# 4-diphosphocytidyl-2-C-methyl-D-erythritol kinase (ispE) in Bacillus subtilis [P37550]

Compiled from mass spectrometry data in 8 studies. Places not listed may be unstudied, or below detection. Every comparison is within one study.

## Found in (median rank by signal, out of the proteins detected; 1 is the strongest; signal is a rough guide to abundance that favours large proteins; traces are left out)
  cultured cells: rank 760 of 1700 (6 studies, 260 to 1000)
  spores: rank 800 of 1800 (1 study)
  pellicle biofilm: rank 1000 of 2500 (1 study)